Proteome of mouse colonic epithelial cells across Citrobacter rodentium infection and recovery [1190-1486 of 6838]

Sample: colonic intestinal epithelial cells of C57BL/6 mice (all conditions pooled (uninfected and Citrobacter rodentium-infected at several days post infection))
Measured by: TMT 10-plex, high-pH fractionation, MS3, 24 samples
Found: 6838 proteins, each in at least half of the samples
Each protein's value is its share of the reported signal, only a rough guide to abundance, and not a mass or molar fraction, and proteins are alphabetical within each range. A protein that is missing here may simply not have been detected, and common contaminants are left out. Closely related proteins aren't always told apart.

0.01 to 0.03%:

Abcb7
Abcf2
Abi1
Acot11
Acox3
Acp6
Actl6a
Add3
Adss2
Aga
Agk
Agpat4
Agps
Akr7a2
Aldh4a1
Anxa6
Anxa7
Ap1g1
Apex1
Api5
Apmap
Appl2
Arf3
Arhgap17
Arid1a
Arpc3
Arpc4
Ascc3
Atp6v1e1
Atxn2
B3gnt3
Bag1
Bcas2
Bcat2
Bod1l
Bphl
Bpnt2
Bspry
C1galt1c1
Cab39
Cacybp
Calml4
Capn2
Carmil1
Cars1
Cask
Cbr3
Cbx1
Cbx5
Ccdc51
Ccdc90b
Cd38
Cd74
Cdc37
Cdk5rap3
Cdkn2aip
Chmp4b
Cisd3
Clpp
Clta
Cltb
Cog3
Coro1a
Coro7
Cpne3
Csnk1a1
Ctcf
Ctss
Cttnbp2nl
Cul3
Cyb5b
Dbnl
Ddost
Ddx19a
Ddx3x
Ddx42
Ddx6
Dek
Dhrs7
Dkc1
Dlg1
Dnajc10
Dnajc11
Dnajc8
Dnpep
Dock5
Ech1
Edc4
Efnb1
Ehd4
Eif4a3
Emc1
Erbb2
Ergic1
Esrp1
Esyt2
Etf1
Exosc10
Fahd1
Fam136a
Fam177a1
Fam83b
Farsa
Fgd4
Fkbp15
Fkbp2
Fkbp8
Galnt3
Gbp2
Gcnt3
Gda
Gdpd1
Glb1
Glod5
Gpd1
Gpx1
Gpx2
Gsdmc2
Gstk1
Gusb
H3c1
Hars1
Hdac1
Helz2
Hibadh
Hm13
Hmgn2
Hpcal1
Hsd3b3
Hsdl2
Hspb1
Idi1
Ifih1
Igkc
Iigp1
Ik
Ist1
Kdm1a
Khdrbs1
Lars2
Lclat1
Ldlr
Lyar
Magi3
Maob
Mapk13
Mix23
Mov10
Mrpl11
Mrpl3
Mrpl37
Mrpl39
Mrpl41
Mrpl46
Mrpl50
Mrps15
Mrps27
Mrps7
Mtpn
Muc4
Naa50
Naga
Naip1
Ncor1
Ndrg2
Ndufa13
Ndufaf2
Ndufaf4
Ndufb4
Ndufs7
Nipsnap2
Nptn
Nrdc
Nsfl1c
Nt5c
Nufip2
Oas1a
Ogt
Ostf1
Patj
Pbrm1
Pcm1
Pcna
Pcyt1a
Pdcd11
Pde4dip
Pdhx
Pdlim2
Pds5b
Pebp1
Pgls
Pgp
Pik3c2a
Plcd1
Pon2
Prdx4
Preb
Prkag1
Prkar2a
Prkca
Prmt1
Prpf19
Prpf3
Psip1
Psma4
Psmb2
Psmd12
Psmd4
Psmd6
Ptgfrn
Ptgr3
Pycr2
Qdpr
Rab1b
Rab35
Rab6a
Rac1
Rae1
Rala
Raver1
Rbbp7
Rbm10
Rbm26
Rbm27
Rcc2
Rcn2
Rhot2
Ripk3
Rnf20
Rpl14
Rpl15
Rpl31
Rpl36a
Rpl37a
Rps14
Rps26
Rsl1d1
Sars1
Scpep1
Sdhc
Sec23b
Sec62
Sec63
Sel1l
Sf1
Shmt2
Skp1
Slc12a6
Slc25a1
Slc25a4
Slc26a2
Slc3a2
Slc44a4
Slc4a2
Smarcc1
Snrnp40
Snrpa1
Snx5
Snx6
Sort1
Spag9
Sptlc1
Srrm1
St6galnac6
Stat3
Strbp
Strn
Stx7
Sult1a1
Supt6h
Supv3l1
Sympk
Tap2
Tars2
Thop1
Tln2
Tmed9
Tmx1
Tppp3
Trip10
Tsg101
Ttc38
Tuba4a
Txndc12
Uba6
Ube2i
Ubr5
Unc45a
Upp1
Ush1c
Vps4b
Wapl
Ybx1
Yme1l1
Ywhab
Ywhaq
Zfr